Title: Azgp1 (Zinc-alpha-2-glycoprotein) in Mus musculus [Q64726]

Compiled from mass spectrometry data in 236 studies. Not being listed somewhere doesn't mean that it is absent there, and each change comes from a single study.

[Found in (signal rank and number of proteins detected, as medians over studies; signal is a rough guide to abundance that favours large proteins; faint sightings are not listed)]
- ascites [#70 of 1500 (2 studies, 61 to 78)]
- synovial fluid [#140 of 2000 (1 study)]
- afferent mesenteric lymph [#60 of 330 (1 study)]
- efferent mesenteric lymph [#64 of 350 (1 study)]
- blood plasma [#73 of 440 (19 studies, middle half 60 to 86)]
- tear fluid [#130 of 1100 (2 studies, 120 to 150)]
- blood serum [#80 of 350 (7 studies, 31 to 120)]
- cerebrospinal fluid [#150 of 900 (8 studies, middle half 110 to 170)]
- bronchoalveolar lavage fluid [#94 of 320 (5 studies, 87 to 270)]
- urine [#200 of 1300 (2 studies, 120 to 290)]
- gonadal adipose tissue [#490 of 6400 (1 study)]
- prostate [#390 of 3100 (2 studies, 320 to 450)]
- peritoneal fluid [#96 of 160 (1 study)]
- subcutaneous adipose tissue [#890 of 6200 (2 studies, 360 to 1400)]
- blood plasma (Mus musculus with Candida albicans) [#240 of 450 (1 study)]
- visceral adipose tissue [#930 of 6300 (2 studies, 480 to 1400)]
- subcutaneous white adipose tissue [#950 of 6100 (3 studies, 360 to 960)]
- adipose tissue [#990 of 6500 (1 study)]
- saliva [#660 of 2700 (1 study)]
- feces (microbial community with Mus musculus) [#350 of 750 (1 study)]
- bloodstream-form parasites (Trypanosoma brucei brucei with Mus musculus) [#1000 of 5300 (1 study)]
- brain interstitial fluid [#330 of 510 (1 study)]
- gonadal white adipose tissue [#520 of 1000 (1 study)]
- left atrium [#1400 of 5500 (1 study)]
- neuroblastoma tumor [#1700 of 8200 (2 studies, 1500 to 1900)]
- small intestine [#1500 of 6000 (2 studies, 870 to 2200)]
- sciatic nerve [#1700 of 6700 (4 studies, 1500 to 2500)]
- epididymal white adipose tissue [#1500 of 4800 (5 studies, 760 to 1900)]
- paw skin [#1800 of 6900 (2 studies)]
- lung [#1700 of 6000 (12 studies, middle half 1100 to 2000)]
- liver [#1600 of 4900 (79 studies, middle half 1300 to 1900)]
- heart left ventricle [#1800 of 5000 (3 studies, 1600 to 3100)]
- bone marrow [#2200 of 7600 (2 studies, 780 to 3600)]
- large intestine [#2200 of 7300 (1 study)]
- heart infarct border zone [#1400 of 2900 (1 study)]
- lung tumor [#1700 of 4400 (1 study)]
- skin [#1300 of 2600 (2 studies, 970 to 1700)]
- rectus femoris muscle [#1400 of 2700 (1 study)]
- diaphragm [#2200 of 6100 (1 study)]
- skeletal muscle [#1700 of 3800 (7 studies, 380 to 4300)]
- ovary [#2400 of 6900 (2 studies, 2200 to 2600)]
- muscle [#1800 of 3500 (1 study)]
- brown adipose tissue [#2200 of 5300 (6 studies, 1500 to 3000)]
- stomach [#2600 of 7400 (2 studies, 1700 to 3600)]
- hepatocytes [#2500 of 6600 (3 studies, 1900 to 2700)]
- tibialis anterior muscle [#1700 of 2800 (1 study)]
- heart [#2100 of 4100 (23 studies, middle half 1400 to 2300)]
- left ventricle [#2300 of 4900 (4 studies, 1600 to 3300)]
- primary hepatocytes [#2300 of 4900 (2 studies, 1700 to 2900)]
- mammary xenograft tumor (Homo sapiens with Mus musculus) [#3000 of 8100 (1 study)]
- soleus muscle [#2200 of 4500 (6 studies, 720 to 3200)]
- pancreatic ductal adenocarcinoma xenograft (Homo sapiens with Mus musculus) [#1700 of 2800 (1 study)]
- thoracic aorta [#2900 of 7900 (1 study)]
- aorta [#2100 of 4200 (2 studies, 1500 to 2800)]
- right atrium [#2500 of 5500 (2 studies, 1400 to 3600)]
- spleen [#3300 of 8200 (6 studies, 1200 to 5000)]
- tendon [#2300 of 3600 (1 study)]
- kidney [#3000 of 6000 (11 studies, middle half 2000 to 3200)]
- testis [#3600 of 8400 (3 studies, 2500 to 3600)]
- gastrocnemius muscle [#2700 of 4700 (2 studies, 2000 to 3400)]
- right ventricle [#2800 of 4900 (3 studies, 1800 to 3300)]
- quadriceps muscle [#2900 of 4700 (2 studies, 2600 to 3100)]
- pancreas [#3800 of 7400 (2 studies, 3500 to 4100)]
- intestine [#3300 of 5300 (2 studies, 1800 to 4900)]
- colon [#4300 of 8200 (4 studies, 2100 to 6700)]
- cerebral cortex [#4000 of 6800 (1 study)]
- jejunum [#4300 of 7600 (2 studies, 1900 to 6800)]
- dorsal root ganglion [#5000 of 8800 (2 studies, 4300 to 5700)]
- brain [#5300 of 9000 (2 studies, 3200 to 7400)]

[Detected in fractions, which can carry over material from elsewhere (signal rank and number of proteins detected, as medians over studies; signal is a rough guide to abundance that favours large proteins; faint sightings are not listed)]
- primary hepatocytes, culture medium [#81 of 2900 (1 study)]
- blood serum, HDL [#67 of 610 (1 study)]
- blood serum, glycoprotein enrichment [#76 of 600 (1 study)]
- blood serum, depleted of abundant proteins [#110 of 760 (4 studies, 62 to 180)]
- blood plasma, extracellular vesicles [#200 of 670 (1 study)]
- blood serum, VLDL [#270 of 960 (1 study)]
- prostate dorsolateral lobe, extracellular matrix [#320 of 1200 (1 study)]
- liver, cytoplasm [#1400 of 6600 (1 study)]

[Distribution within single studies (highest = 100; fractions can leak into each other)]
- liver 100, kidney 42, brain 26
- liver 100, kidney 68, brain 19
- subcutaneous white adipose tissue 100, heart 71, gonadal adipose tissue 67, liver 60, down to brain 8
- sciatic nerve 100, paw skin 70, dorsal root ganglion 20

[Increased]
- aorta arch of adult male Ldlr-/- mice | high-fat diet vs normal chow diet | 1.6× (n=5)
- aorta of Ldlr-deficient mice | high-fat diet vs regular chow diet, 6 months | 2× (n=4)
- small-protein-enriched blood plasma of male C57BL/6J mice | cold (5 °C) vs thermoneutral (30 °C), 3 weeks | 1.7× (n=8)
- interscapular brown adipose tissue of mice | high-fat diet vs normal chow diet | 1.5× (n=4)
- left ventricle of heart from 10-week-old male mice | ischemia/reperfusion (2 days) vs sham surgery | 1.4× (n=2)
- kidney of adult mice | unilateral ureteral obstruction vs sham operation | 2.6× (n=5)
- mitochondria isolated from liver of adult C3H/HeJ mice | DEN-induced tumor vs saline-treated liver | 2.4× (n=8)
- mitochondria isolated from liver of adult C3H/HeJ mice | DEN-induced tumor vs nontumor tissue of DEN-treated mice | 2.3× (n=9)
- liver of mice | CDAHFD vs regular chow | 1.5× (n=6)
- cytoplasmic fraction of livers from 3-month-old C57BL/6 mice | hepatocyte Atg7 knockout with p62 T352A vs control | 1.6×
- lung of adult C57BL/6J mice | bleomycin (21 days) vs PBS, in wild type | 2.1× (n=3)
- pancreas of mice | cerulein-induced acute pancreatitis vs sham | 3.1× (n=6)
- right ventricle of mice | Pkp2 conditional knockout vs control | 1.3× (n=5)
- skin of mice | skin incision vs sham | 3× (n=3)
- tears of adult female mice | corneal abrasion (18 h) vs basal, in Pax6+/+ mice | 2.9× (n=5)
- tears of adult female mice | corneal abrasion (18 h) vs basal, in Pax6+/- mutant mice | 4.4× (n=5)
- 24 h urine collections from adult LRP2(fl/fl);apoE-Cre mice | proximal tubule megalin deletion vs Cre-negative control, before cardiac arrest and CPR | 6.7× (n=2)

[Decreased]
- blood plasma of C57BL/6J wild-type mice | Candida albicans infection vs naive, in wild-type mice | 3.7× (n=6)
- blood plasma of 8-week-old C57BL/6J wild-type mice | yeast infection (72 h) vs naive, in wild-type mice | 3.7× (n=6)
- blood plasma of C57BL/6 (Black) mice | 5 days after Trypanosoma brucei brucei infection vs before infection, in control Black mice | 2.6× (n=4)
- blood plasma of haptoglobin-knockout mice | 5 days after Trypanosoma brucei brucei infection vs before infection, in haptoglobin-knockout mice | 1.8× (n=4)
- blood plasma of C57BL/6 (Black) mice | 12 days after Trypanosoma brucei brucei infection vs before infection, in control Black mice | 2.1× (n=3)
- bronchoalveolar lavage fluid of mice | LPS (48 h) vs unchallenged, wild type mice | 1.6×
- bronchoalveolar lavage fluid of mice | LPS (48 h) vs unchallenged, mannose receptor knockout mice | 1.9×
- epididymal visceral white adipose tissue of mice | 4 weeks high-fat diet then 4 weeks chow vs 8 weeks regular chow | 2.1× (n=5)
- primary hepatocytes isolated from mouse liver, cultured | Lrrc58 siRNA B vs scramble siRNA | 1.3× (n=5)
- intestinal epithelial cells isolated from the colon of mice | wild-type Citrobacter rodentium infection vs uninfected | 1.4× (n=2)
- kidney of adult male C57BL/6 mice | sepsis-associated acute kidney injury vs sepsis without kidney injury, both 24 h after LPS | 1.5× (n=6)
- liver of mice | liver-specific Lonp1 knockout vs wild type | 1.9× (n=3)
- liver of mice | partial hepatectomy vs control | 1.6× (n=7)
- lung of adult C57BL/6J mice | Adh5 knockout vs wild type, both bleomycin-treated | 1.9× (n=3)
- primary hepatocytes isolated from liver of adult male C57BL/6NTac mice and 2D-cultured vs liver of adult male C57BL/6NTac mice | 24 h 2D culture of primary hepatocytes vs whole liver | 2.3× (n=8)
- tear fluid of C57BL/6 mice | female vs male, in young mice | 3.6× (n=9)

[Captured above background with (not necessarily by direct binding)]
- anti-human alpha-1 antitrypsin immunoprecipitates from livers of male C57BL/6J mice | anti-Z-AAT immunoprecipitation in PiZ mice vs in wild-type mice | quantified only in AAT IP PiZ (n=4)

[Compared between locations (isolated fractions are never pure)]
- Mus musculus | dorsal spinal cord vs dorsal root ganglia | quantified only in DRG (n=6)
- Mus musculus | kidney vs brain | 3.6× higher (n=2)
- Mus musculus nuclear extract | kidney vs liver, ZT7 | 2.1× lower (n=3)
- Mus musculus nuclear extract | kidney vs liver, ZT10 | 3.2× lower (n=3)
- Mus musculus | liver vs brain | 3.8× higher (n=2)
- Mus musculus | liver vs brain | 5.3× higher (n=2)
- Mus musculus nuclear extract | lung vs liver, ZT7 | 1.8× higher (n=3)
- heart tissue of mice | right atrium vs right ventricle | 1.6× higher (n=3)